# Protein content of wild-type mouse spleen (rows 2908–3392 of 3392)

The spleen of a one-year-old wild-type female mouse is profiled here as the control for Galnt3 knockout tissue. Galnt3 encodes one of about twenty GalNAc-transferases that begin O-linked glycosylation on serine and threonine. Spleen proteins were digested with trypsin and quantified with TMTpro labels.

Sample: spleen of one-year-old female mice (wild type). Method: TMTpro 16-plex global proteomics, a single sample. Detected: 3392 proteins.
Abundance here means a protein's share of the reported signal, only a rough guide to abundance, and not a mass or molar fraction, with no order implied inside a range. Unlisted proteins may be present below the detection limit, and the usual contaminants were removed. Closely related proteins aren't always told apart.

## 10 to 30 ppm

| gene | description |
| --- | --- |
| Abca8b | ABC-type organic anion transporter ABCA8B |
| Abcc4 | ATP-binding cassette sub-family C member 4 |
| Abhd16a | Phosphatidylserine lipase ABHD16A |
| Acacb | Acetyl-CoA carboxylase 2 |
| Ago1 | Protein argonaute-1 |
| Akap1 | A-kinase anchor protein 1, mitochondrial |
| Akap7 | A-kinase anchor protein 7 isoform gamma |
| Akt3 | RAC-gamma serine/threonine-protein kinase |
| Ate1 | Arginyl-tRNA--protein transferase 1 |
| Atp2c1 | Calcium-transporting ATPase type 2C member 1 |
| Aup1 | Lipid droplet-regulating VLDL assembly factor AUP1 |
| Avl9 | Late secretory pathway protein AVL9 homolog |
| Babam2 | BRISC and BRCA1-A complex member 2 |
| C1qc | Complement C1q subcomponent subunit C |
| Ccdc43 | Coiled-coil domain-containing protein 43 |
| Ccdc8 | Coiled-coil domain-containing protein 8 homolog |
| Ccdc93 | Coiled-coil domain-containing protein 93 |
| Ccny | Cyclin-Y |
| Cers2 | Ceramide synthase 2 |
| Ces2c | Acylcarnitine hydrolase |
| Chi3l1 | Chitinase-3-like protein 1 |
| Chid1 | Chitinase domain-containing protein 1 |
| Clip2 | CAP-Gly domain-containing linker protein 2 |
| Clpb | Mitochondrial disaggregase |
| Crbn | Protein cereblon |
| Cspg4 | Chondroitin sulfate proteoglycan 4 |
| Cstf1 | Cleavage stimulation factor subunit 1 |
| Ctso | Cathepsin O |
| Ctu2 | Cytoplasmic tRNA 2-thiolation protein 2 |
| Cyb5d2 | Neuferricin |
| Daam2 | Disheveled-associated activator of morphogenesis 2 |
| Dhrs7b | Dehydrogenase/reductase SDR family member 7B |
| Diaph2 | Protein diaphanous homolog 2 |
| Dyrk1b | Dual specificity tyrosine-phosphorylation-regulated kinase 1B |
| Efhd1 | EF-hand domain-containing protein D1 |
| Efr3a | Protein EFR3 homolog A |
| Emc3 | ER membrane protein complex subunit 3 |
| Ero1b | ERO1-like protein beta |
| Fig4 | Polyphosphoinositide phosphatase |
| Fkbp11 | Peptidyl-prolyl cis-trans isomerase FKBP11 |
| Fntb | Protein farnesyltransferase subunit beta |
| Fry | Protein furry homolog |
| Gnb4 | Guanine nucleotide-binding protein subunit beta-4 |
| Gnl1 | Guanine nucleotide-binding protein-like 1 |
| Gnpnat1 | Glucosamine 6-phosphate N-acetyltransferase |
| Gosr1 | Golgi SNAP receptor complex member 1 |
| Habp4 | Intracellular hyaluronan-binding protein 4 |
| Hp1bp3 | Heterochromatin protein 1-binding protein 3 |
| Hsdl1 | Inactive hydroxysteroid dehydrogenase-like protein 1 |
| Ifih1 | Interferon-induced helicase C domain-containing protein 1 |
| Igfbp7 | Insulin-like growth factor-binding protein 7 |
| Inpp4b | Type II inositol 3,4-bisphosphate 4-phosphatase |
| Ints10 | Integrator complex subunit 10 |
| Irgq | Immunity-related GTPase family Q protein |
| Itgb4 | Integrin beta-4 |
| Itsn2 | Intersectin-2 |
| Khnyn | Protein KHNYN |
| Kpna6 | Importin subunit alpha-7 |
| Larp4 | La-related protein 4 |
| Lbh | Protein LBH |
| Letmd1 | LETM1 domain-containing protein 1 |
| Lrrc8d | Volume-regulated anion channel subunit LRRC8D |
| Med24 | Mediator of RNA polymerase II transcription subunit 24 |
| Mrpl14 | Large ribosomal subunit protein uL14m |
| Mrpl15 | Large ribosomal subunit protein uL15m |
| Mrpl48 | Large ribosomal subunit protein mL48 |
| Mrpl9 | Large ribosomal subunit protein bL9m |
| Mrps11 | Small ribosomal subunit protein uS11m |
| Mycbp2 | E3 ubiquitin-protein ligase MYCBP2 |
| Myorg | Myogenesis-regulating glycosidase |
| N4bp1 | NEDD4-binding protein 1 |
| Naa10 | N-alpha-acetyltransferase 10 |
| Naa25 | N-alpha-acetyltransferase 25, NatB auxiliary subunit |
| Nars2 | Asparaginyl-tRNA synthetase |
| Ncln | BOS complex subunit NCLN |
| Ndufaf8 | NADH dehydrogenase [ubiquinone] 1 alpha subcomplex assembly factor 8 |
| Nenf | Neudesin |
| Nme3 | Nucleoside diphosphate kinase 3 |
| Nt5dc1 | 5'-nucleotidase domain-containing protein 1 |
| Oas1a | 2'-5'-oligoadenylate synthase 1A |
| Ociad2 | OCIA domain-containing protein 2 |
| Pafah1b2 | Platelet-activating factor acetylhydrolase IB subunit alpha2 |
| Pafah2 | Platelet-activating factor acetylhydrolase 2, cytoplasmic |
| Pank2 | Pantothenate kinase 2, mitochondrial |
| Papss1 | Bifunctional 3'-phosphoadenosine 5'-phosphosulfate synthase 1 |
| Pcnt | Pericentrin |
| Pdzd8 | PDZ domain-containing protein 8 |
| Phldb1 | Pleckstrin homology-like domain family B member 1 |
| Phyhd1 | Phytanoyl-CoA dioxygenase domain-containing protein 1 |
| Pla2g7 | Platelet-activating factor acetylhydrolase |
| Plgrkt | Plasminogen receptor (KT) |
| Pmm1 | Phosphomannomutase 1 |
| Ppp1r37 | Protein phosphatase 1 regulatory subunit 37 |
| Rab34 | Ras-related protein Rab-34 |
| Rasgrf2 | Ras-specific guanine nucleotide-releasing factor 2 |
| Rbm12 | RNA-binding protein 12 |
| Rgs14 | Regulator of G-protein signaling 14 |
| Sco1 | Protein SCO1 homolog, mitochondrial |
| Serac1 | Protein SERAC1 |
| Serpinf1 | Pigment epithelium-derived factor |
| Slc16a10 | Monocarboxylate transporter 10 |
| Slc25a24 | Mitochondrial adenyl nucleotide antiporter SLC25A24 |
| Slc7a5 | Large neutral amino acids transporter small subunit 1 |
| Smpd2 | Sphingomyelin phosphodiesterase 2 |
| Stk25 | Serine/threonine-protein kinase 25 |
| Stub1 | E3 ubiquitin-protein ligase CHIP |
| Svop | Synaptic vesicle 2-related protein |
| Tacc2 | Transforming acidic coiled-coil-containing protein 2 |
| Tango2 | Transport and Golgi organization 2 homolog |
| Tbc1d9b | TBC1 domain family member 9B |
| Tbce | Tubulin-specific chaperone E |
| Tecpr1 | Tectonin beta-propeller repeat-containing protein 1 |
| Tex264 | Testis-expressed protein 264 homolog |
| Timm29 | Mitochondrial import inner membrane translocase subunit Tim29 |
| Tlr3 | Toll-like receptor 3 |
| Tmem176b | Transmembrane protein 176B |
| Tnik | Traf2 and NCK-interacting protein kinase |
| Tomm5 | Mitochondrial import receptor subunit TOM5 homolog |
| Trappc5 | Trafficking protein particle complex subunit 5 |
| Tsc2 | Tuberin |
| Tspan31 | Tetraspanin-31 |
| Tspan9 | Tetraspanin-9 |
| Tubgcp3 | Gamma-tubulin complex component 3 |
| Txndc9 | Thioredoxin domain-containing protein 9 |
| Txnl4a | Thioredoxin-like protein 4A |
| Ube4b | Ubiquitin conjugation factor E4 B |
| Uck1 | Uridine-cytidine kinase 1 |
| Ulk3 | Serine/threonine-protein kinase ULK3 |
| Upb1 | Beta-ureidopropionase |
| Uqcc2 | Ubiquinol-cytochrome c reductase complex assembly factor 2 |
| Vps33b | Vacuolar protein sorting-associated protein 33B |
| Washc1 | WASH complex subunit 1 |
| Washc5 | WASH complex subunit 5 |
| Wdr48 | WD repeat-containing protein 48 |
| Wdr77 | Methylosome protein WDR77 |
| Wdr91 | WD repeat-containing protein 91 |
| Zfyve1 | Zinc finger FYVE domain-containing protein 1 |
| Znfx1 | NFX1-type zinc finger-containing protein 1 |
| Zzef1 | Zinc finger ZZ-type and EF-hand domain-containing protein 1 |

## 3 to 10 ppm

| gene | name |
| --- | --- |
| A1bg | Alpha-1B-glycoprotein |
| Aamdc | Mth938 domain-containing protein |
| Abca3 | Phospholipid-transporting ATPase ABCA3 |
| Abca7 | ATP-binding cassette sub-family A member 7 |
| Abcd2 | ATP-binding cassette sub-family D member 2 |
| Abhd17a | Alpha/beta hydrolase domain-containing protein 17A |
| Abhd5 | 1-acylglycerol-3-phosphate O-acyltransferase ABHD5 |
| Abhd6 | Monoacylglycerol lipase ABHD6 |
| Adck1 | AarF domain-containing protein kinase 1 |
| Adi1 | Acireductone dioxygenase |
| Agap2 | Arf-GAP with GTPase, ANK repeat and PH domain-containing protein 2 |
| Agpat2 | 1-acyl-sn-glycerol-3-phosphate acyltransferase beta |
| Aldh1l2 | Mitochondrial 10-formyltetrahydrofolate dehydrogenase |
| Amt | Aminomethyltransferase, mitochondrial |
| Anapc1 | Anaphase-promoting complex subunit 1 |
| Anapc13 | Anaphase-promoting complex subunit 13 |
| Anapc4 | Anaphase-promoting complex subunit 4 |
| Angel2 | Protein angel homolog 2 |
| Anxa8 | Annexin A8 |
| Aox1 | Aldehyde oxidase 1 |
| Ap3m2 | AP-3 complex subunit mu-2 |
| Apom | Apolipoprotein M |
| Appl2 | DCC-interacting protein 13-beta |
| Arap3 | Arf-GAP with Rho-GAP domain, ANK repeat and PH domain-containing protein 3 |
| Arhgap32 | Rho GTPase-activating protein 32 |
| Arhgap5 | Rho GTPase-activating protein 5 |
| Arhgef12 | Rho guanine nucleotide exchange factor 12 |
| Arl15 | ADP-ribosylation factor-like protein 15 |
| Arpp19 | cAMP-regulated phosphoprotein 19 |
| Asah2 | Neutral ceramidase |
| Ascc2 | Activating signal cointegrator 1 complex subunit 2 |
| Aspscr1 | Tether containing UBX domain for GLUT4 |
| Atcay | Caytaxin |
| Atg2b | Autophagy-related protein 2 homolog B |
| Atp11a | Phospholipid-transporting ATPase IH |
| Atp6ap2 | Renin receptor |
| B4galnt1 | Beta-1,4 N-acetylgalactosaminyltransferase 1 |
| Bckdk | Branched-chain alpha-ketoacid dehydrogenase kinase |
| Bola3 | BolA-like protein 3 |
| Bri3bp | BRI3-binding protein |
| C1qa | Complement C1q subcomponent subunit A |
| Cacna1a | Voltage-dependent P/Q-type calcium channel subunit alpha-1A |
| Cacna1e | Voltage-dependent R-type calcium channel subunit alpha-1E |
| Camlg | Guided entry of tail-anchored proteins factor CAMLG |
| Card19 | Caspase recruitment domain-containing protein 19 |
| Carmil1 | F-actin-uncapping protein LRRC16A |
| Cars2 | Probable cysteine--tRNA ligase, mitochondrial |
| Ccdc124 | Coiled-coil domain-containing protein 124 |
| Ccdc51 | Mitochondrial potassium channel |
| Ccdc91 | Coiled-coil domain-containing protein 91 |
| Cd209b | CD209 antigen-like protein B |
| Cd2bp2 | CD2 antigen cytoplasmic tail-binding protein 2 |
| Cdk18 | Cyclin-dependent kinase 18 |
| Cfap36 | Cilia- and flagella-associated protein 36 |
| Cfap418 | Cilia- and flagella-associated protein 418 |
| Chkb | Choline/ethanolamine kinase |
| Chm | Rab proteins geranylgeranyltransferase component A 1 |
| Ciao2a | Cytosolic iron-sulfur assembly component 2A |
| Clcn3 | H(+)/Cl(-) exchange transporter 3 |
| Clcn6 | H(+)/Cl(-) exchange transporter 6 |
| Clec16a | Protein CLEC16A |
| Clec3b | Tetranectin |
| Clmn | Calmin |
| Clptm1 | Putative lipid scramblase CLPTM1 |
| Cmc1 | COX assembly mitochondrial protein homolog |
| Cmtr1 | Cap-specific mRNA (nucleoside-2'-O-)-methyltransferase 1 |
| Cog1 | Conserved oligomeric Golgi complex subunit 1 |
| Cog4 | Conserved oligomeric Golgi complex subunit 4 |
| Cog6 | Conserved oligomeric Golgi complex subunit 6 |
| Cog7 | Conserved oligomeric Golgi complex subunit 7 |
| Commd5 | COMM domain-containing protein 5 |
| Commd6 | COMM domain-containing protein 6 |
| Comtd1 | Catechol O-methyltransferase domain-containing protein 1 |
| Coq4 | Ubiquinone biosynthesis protein COQ4 homolog, mitochondrial |
| Cpeb2 | Cytoplasmic polyadenylation element-binding protein 2 |
| Cpne4 | Copine-4 |
| Cttnbp2 | Cortactin-binding protein 2 |
| Cuta | Protein CutA |
| Cyp20a1 | Cytochrome P450 20A1 |
| Cyp4v2 | Cytochrome P450 4V2 |
| D17h6s53e | Uncharacterized protein C6orf47 homolog |
| Dcaf11 | DDB1- and CUL4-associated factor 11 |
| Dgkg | Diacylglycerol kinase gamma |
| Dgkz | Diacylglycerol kinase zeta |
| Dmac2l | ATP synthase subunit s, mitochondrial |
| Dock4 | Dedicator of cytokinesis protein 4 |
| Dock9 | Dedicator of cytokinesis protein 9 |
| Dpp9 | Dipeptidyl peptidase 9 |
| Dr1 | Protein Dr1 |
| Dsc2 | Desmocollin-2 |
| Dtd2 | D-aminoacyl-tRNA deacylase 2 |
| Dync2h1 | Cytoplasmic dynein 2 heavy chain 1 |
| Ears2 | Nondiscriminating glutamyl-tRNA synthetase EARS2, mitochondrial |
| Ecd | Protein ecdysoneless homolog |
| Ece1 | Endothelin-converting enzyme 1 |
| Ecm1 | Extracellular matrix protein 1 |
| Ecsit | Evolutionarily conserved signaling intermediate in Toll pathway, mitochondrial |
| Efemp1 | EGF-containing fibulin-like extracellular matrix protein 1 |
| Eif2d | Eukaryotic translation initiation factor 2D |
| Eif4ebp2 | Eukaryotic translation initiation factor 4E-binding protein 2 |
| Entpd2 | Ectonucleoside triphosphate diphosphohydrolase 2 |
| Ephb2 | Ephrin type-B receptor 2 |
| Eri3 | ERI1 exoribonuclease 3 |
| Erlec1 | Endoplasmic reticulum lectin 1 |
| Evpl | Envoplakin |
| Exd2 | Exonuclease 3'-5' domain-containing protein 2 |
| Exoc6 | Exocyst complex component 6 |
| Exog | Nuclease EXOG, mitochondrial |
| F13b | Coagulation factor XIII B chain |
| Fads3 | Fatty acid desaturase 3 |
| Fam120c | Constitutive coactivator of PPAR-gamma-like protein 2 |
| Fam210a | Protein FAM210A |
| Fars2 | Phenylalanine--tRNA ligase, mitochondrial |
| Fastkd2 | FAST kinase domain-containing protein 2, mitochondrial |
| Fcsk | L-fucose kinase |
| Fkbp9 | Peptidyl-prolyl cis-trans isomerase FKBP9 |
| Fsd2 | Fibronectin type III and SPRY domain-containing protein 2 |
| Gab1 | GRB2-associated-binding protein 1 |
| Gadd45gip1 | Large ribosomal subunit protein mL64 |
| Gas6 | Growth arrest-specific protein 6 |
| Gatad2b | Transcriptional repressor p66-beta |
| Gdpgp1 | GDP-D-glucose phosphorylase 1 |
| Ghdc | GH3 domain-containing protein |
| Git2 | ARF GTPase-activating protein GIT2 |
| Glod5 | Glyoxalase domain-containing protein 5 |
| Golph3l | Golgi phosphoprotein 3-like |
| Gp5 | Platelet glycoprotein V |
| Gpc1 | Glypican-1 |
| Gpld1 | Phosphatidylinositol-glycan-specific phospholipase D |
| Gpsm1 | G-protein-signaling modulator 1 |
| Grb7 | Growth factor receptor-bound protein 7 |
| Gria4 | Glutamate receptor 4 |
| Grsf1 | G-rich sequence factor 1 |
| Gstm4 | Glutathione S-transferase Mu 4 |
| Guf1 | Translation factor Guf1, mitochondrial |
| Hacd1 | Very-long-chain (3R)-3-hydroxyacyl-CoA dehydratase 1 |
| Hddc2 | 5'-deoxynucleotidase HDDC2 |
| Hecw2 | E3 ubiquitin-protein ligase HECW2 |
| Hsd17b7 | 3-keto-steroid reductase/17-beta-hydroxysteroid dehydrogenase 7 |
| Hspa13 | Heat shock 70 kDa protein 13 |
| Hspa14 | Heat shock 70 kDa protein 14 |
| Hspbp1 | Hsp70-binding protein 1 |
| Ifi35 | Interferon-induced 35 kDa protein homolog |
| Ift88 | Intraflagellar transport protein 88 homolog |
| Igfals | Insulin-like growth factor-binding protein complex acid labile subunit |
| Iqsec2 | IQ motif and SEC7 domain-containing protein 2 |
| Itfg1 | T-cell immunomodulatory protein |
| Itih5 | Inter-alpha-trypsin inhibitor heavy chain H5 |
| Jagn1 | Protein jagunal homolog 1 |
| Kifbp | KIF-binding protein |
| L3hypdh | Trans-L-3-hydroxyproline dehydratase |
| Larp4b | La-related protein 4B |
| Lemd2 | LEM domain-containing protein 2 |
| Lgals7 | Galectin-7 |
| Llgl2 | LLGL scribble cell polarity complex component 2 |
| Lmf1 | Lipase maturation factor 1 |
| Lmod2 | Leiomodin-2 |
| Lpgat1 | Acyl-CoA:lysophosphatidylglycerol acyltransferase 1 |
| Lrrc1 | Leucine-rich repeat-containing protein 1 |
| Lrrk2 | Leucine-rich repeat serine/threonine-protein kinase 2 |
| Magi1 | Membrane-associated guanylate kinase, WW and PDZ domain-containing protein 1 |
| Man1a1 | Mannosyl-oligosaccharide 1,2-alpha-mannosidase IA |
| Map3k5 | Mitogen-activated protein kinase kinase kinase 5 |
| Mapk12 | Mitogen-activated protein kinase 12 |
| Mars2 | Methionine--tRNA ligase, mitochondrial |
| Mcee | Methylmalonyl-CoA epimerase, mitochondrial |
| Mcf2l | Guanine nucleotide exchange factor DBS |
| Met | Hepatocyte growth factor receptor |
| Metap1 | Methionine aminopeptidase 1 |
| Micu1 | Calcium uptake protein 1, mitochondrial |
| Mmaa | Methylmalonic aciduria type A homolog, mitochondrial |
| Mpv17 | Mitochondrial inner membrane protein Mpv17 |
| Mrpl10 | Large ribosomal subunit protein uL10m |
| Mrpl11 | Large ribosomal subunit protein uL11m |
| Mrpl27 | Large ribosomal subunit protein bL27m |
| Mrpl40 | Large ribosomal subunit protein mL40 |
| Mrpl44 | Large ribosomal subunit protein mL44 |
| Mrps10 | Small ribosomal subunit protein uS10m |
| Mrps15 | Small ribosomal subunit protein uS15m |
| Mrps2 | Small ribosomal subunit protein uS2m |
| Ms4a1 | B-lymphocyte antigen CD20 |
| Mtm1 | Myotubularin |
| Mtmr6 | Phosphatidylinositol-3,5-bisphosphate 3-phosphatase MTMR6 |
| Mtres1 | Mitochondrial transcription rescue factor 1 |
| Mtss2 | Protein MTSS 2 |
| Myo5b | Unconventional myosin-Vb |
| Nek7 | Serine/threonine-protein kinase Nek7 |
| Nol3 | Nucleolar protein 3 |
| Nt5c3b | 7-methylguanosine phosphate-specific 5'-nucleotidase |
| Nup93 | Nuclear pore complex protein Nup93 |
| Orm1 | Alpha-1-acid glycoprotein 1 |
| Pak1ip1 | p21-activated protein kinase-interacting protein 1 |
| Pals1 | Protein PALS1 |
| Paox | Peroxisomal N(1)-acetyl-spermine/spermidine oxidase |
| Pars2 | Probable proline--tRNA ligase, mitochondrial |
| Pdgfrb | Platelet-derived growth factor receptor beta |
| Penk | Proenkephalin-A |
| Phf5a | PHD finger-like domain-containing protein 5A |
| Phykpl | 5-phosphohydroxy-L-lysine phospho-lyase |
| Plekha6 | Pleckstrin homology domain-containing family A member 6 |
| Plekhf2 | Pleckstrin homology domain-containing family F member 2 |
| Plod1 | Procollagen-lysine,2-oxoglutarate 5-dioxygenase 1 |
| Plxna1 | Plexin-A1 |
| Pnkd | Probable thioesterase PNKD |
| Polr1c | DNA-directed RNA polymerases I and III subunit RPAC1 |
| Polr2a | DNA-directed RNA polymerase II subunit RPB1 |
| Polr2b | DNA-directed RNA polymerase II subunit RPB2 |
| Pon2 | Serum paraoxonase/arylesterase 2 |
| Ppm1l | Protein phosphatase 1L |
| Ppp1r3f | Protein phosphatase 1 regulatory subunit 3F |
| Ppp2r1b | Serine/threonine-protein phosphatase 2A 65 kDa regulatory subunit A beta isoform |
| Ppp2r5b | Serine/threonine-protein phosphatase 2A 56 kDa regulatory subunit beta isoform |
| Prkcz | Protein kinase C zeta type |
| Ptgfrn | Prostaglandin F2 receptor negative regulator |
| Ptpmt1 | Phosphatidylglycerophosphatase and protein-tyrosine phosphatase 1 |
| Ptpn12 | Tyrosine-protein phosphatase non-receptor type 12 |
| Pycr3 | Pyrroline-5-carboxylate reductase 3 |
| Pyhin1 | Pyrin and HIN domain-containing protein 1 |
| Q9D7E4 | UPF0449 protein C19orf25 homolog |
| R3hcc1 | R3H and coiled-coil domain-containing protein 1 |
| Rab11fip2 | Rab11 family-interacting protein 2 |
| Rab23 | Ras-related protein Rab-23 |
| Rab24 | Ras-related protein Rab-24 |
| Rabl6 | Rab-like protein 6 |
| Ralgapa2 | Ral GTPase-activating protein subunit alpha-2 |
| Ranbp6 | Ran-binding protein 6 |
| Rbbp5 | Retinoblastoma-binding protein 5 |
| Rbks | Ribokinase |
| Rbm15 | RNA-binding protein 15 |
| Rbm27 | RNA-binding protein 27 |
| Rbm4b | RNA-binding protein 4B |
| Rdh11 | Retinol dehydrogenase 11 |
| Retreg2 | Reticulophagy regulator 2 |
| Rnf123 | E3 ubiquitin-protein ligase RNF123 |
| RO60 | RNA-binding protein Ro60 |
| Rps6ka5 | Ribosomal protein S6 kinase alpha-5 |
| S100a16 | Protein S100-A16 |
| Sarm1 | NAD(+) hydrolase SARM1 |
| Sbno1 | Protein strawberry notch homolog 1 |
| Scai | Protein SCAI |
| Scyl1 | N-terminal kinase-like protein |
| Sdc4 | Syndecan-4 |
| Sec11c | Signal peptidase complex catalytic subunit SEC11C |
| Seh1l | Nucleoporin SEH1 |
| Selenoo | Protein adenylyltransferase SelO, mitochondrial |
| Selenop | Selenoprotein P |
| Sephs1 | Selenide, water dikinase 1 |
| Serhl | Serine hydrolase-like protein |
| Sgcb | Beta-sarcoglycan |
| Sh2d4a | SH2 domain-containing protein 4A |
| Shpk | Sedoheptulokinase |
| Shroom3 | Protein Shroom3 |
| Sigirr | Single Ig IL-1-related receptor |
| Sik3 | Serine/threonine-protein kinase SIK3 |
| Slc22a13 | Solute carrier family 22 member 13 |
| Slc23a2 | Solute carrier family 23 member 2 |
| Slc39a7 | Zinc transporter SLC39A7 |
| Slc4a8 | Electroneutral sodium bicarbonate exchanger 1 |
| Smg1 | Serine/threonine-protein kinase SMG1 |
| Smyd5 | Protein-lysine N-trimethyltransferase SMYD5 |
| Snx15 | Sorting nexin-15 |
| Snx4 | Sorting nexin-4 |
| Sorl1 | Sortilin-related receptor |
| Spast | Spastin |
| Sphk2 | Sphingosine kinase 2 |
| Spon1 | Spondin-1 |
| Spryd7 | SPRY domain-containing protein 7 |
| Srgap2 | SLIT-ROBO Rho GTPase-activating protein 2 |
| Srgap3 | SLIT-ROBO Rho GTPase-activating protein 3 |
| Srpk2 | SRSF protein kinase 2 |
| Steap4 | Metalloreductase STEAP4 |
| Strip1 | Striatin-interacting protein 1 |
| Strn3 | Striatin-3 |
| Stx6 | Syntaxin-6 |
| Tanc1 | Protein TANC1 |
| Tbc1d1 | TBC1 domain family member 1 |
| Tbcel | Tubulin-specific chaperone cofactor E-like protein |
| Tbrg4 | FAST kinase domain-containing protein 4 |
| Timm22 | Mitochondrial import inner membrane translocase subunit Tim22 |
| Tmem126b | Complex I assembly factor TMEM126B, mitochondrial |
| Tmem263 | Transmembrane protein 263 |
| Tmem38b | Trimeric intracellular cation channel type B |
| Tnpo3 | Transportin-3 |
| Tomm20 | Mitochondrial import receptor subunit TOM20 homolog |
| Tomm34 | Mitochondrial import receptor subunit TOM34 |
| Trabd | TraB domain-containing protein |
| Trappc9 | Trafficking protein particle complex subunit 9 |
| Trim3 | Tripartite motif-containing protein 3 |
| Trim33 | E3 ubiquitin-protein ligase TRIM33 |
| Trmt10c | tRNA methyltransferase 10 homolog C |
| Tsr2 | Pre-rRNA-processing protein TSR2 homolog |
| Tubgcp6 | Gamma-tubulin complex component 6 |
| Uap1 | UDP-N-acetylhexosamine pyrophosphorylase |
| Ube2e3 | Ubiquitin-conjugating enzyme E2 E3 |
| Ube2g1 | Ubiquitin-conjugating enzyme E2 G1 |
| Ube2v2 | Ubiquitin-conjugating enzyme E2 variant 2 |
| Ubl5 | Ubiquitin-like protein 5 |
| Ubr3 | E3 ubiquitin-protein ligase UBR3 |
| Ubr5 | E3 ubiquitin-protein ligase UBR5 |
| Usp10 | Ubiquitin carboxyl-terminal hydrolase 10 |
| Vps41 | Vacuolar protein sorting-associated protein 41 homolog |
| Vps52 | Vacuolar protein sorting-associated protein 52 homolog |
| Xab2 | Pre-mRNA-splicing factor SYF1 |
| Zdhhc5 | Palmitoyltransferase ZDHHC5 |
| Zer1 | Protein zer-1 homolog |
| Znf638 | Zinc finger protein 638 |

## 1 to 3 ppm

| gene | protein name |
| --- | --- |
| Adcy9 | Adenylate cyclase type 9 |
| Als2 | Alsin |
| Atat1 | Alpha-tubulin N-acetyltransferase 1 |
| Atg16l1 | Autophagy-related protein 16-1 |
| Atp8b1 | Phospholipid-transporting ATPase IC |
| Ccm2 | Cerebral cavernous malformations protein 2 homolog |
| Cic | Protein capicua homolog |
| Copz2 | Coatomer subunit zeta-2 |
| Cwc27 | Spliceosome-associated protein CWC27 homolog |
| Dip2a | Disco-interacting protein 2 homolog A |
| Dnlz | DNL-type zinc finger protein |
| Epn3 | Epsin-3 |
| Fbxo6 | F-box only protein 6 |
| Gid8 | Glucose-induced degradation protein 8 homolog |
| Glrx2 | Glutaredoxin-2, mitochondrial |
| Gpam | Glycerol-3-phosphate acyltransferase 1, mitochondrial |
| Grin2b | Glutamate receptor ionotropic, NMDA 2B |
| Impa2 | Inositol monophosphatase 2 |
| Jcad | Junctional cadherin 5-associated protein |
| Lamtor5 | Ragulator complex protein LAMTOR5 |
| Mif4gd | MIF4G domain-containing protein |
| Mrps16 | Small ribosomal subunit protein bS16m |
| Nmi | N-myc-interactor |
| Nos1 | Nitric oxide synthase 1 |
| Nup188 | Nucleoporin NUP188 |
| Pam16 | Mitochondrial import inner membrane translocase subunit TIM16 |
| Pgs1 | CDP-diacylglycerol--glycerol-3-phosphate 3-phosphatidyltransferase, mitochondrial |
| Pnpla8 | Calcium-independent phospholipase A2-gamma |
| Ppie | Peptidyl-prolyl cis-trans isomerase E |
| Ptprf | Receptor-type tyrosine-protein phosphatase F |
| Scd1 | Acyl-CoA desaturase 1 |
| Sgtb | Small glutamine-rich tetratricopeptide repeat-containing protein beta |
| Smcr8 | Guanine nucleotide exchange protein SMCR8 |
| Sun1 | SUN domain-containing protein 1 |
| Taf5 | Transcription initiation factor TFIID subunit 5 |
| Tph2 | Tryptophan 5-hydroxylase 2 |
| Txnrd3 | Thioredoxin reductase 3 |
| Use1 | Vesicle transport protein USE1 |
| Usp48 | Ubiquitin carboxyl-terminal hydrolase 48 |
| Wnk2 | Serine/threonine-protein kinase WNK2 |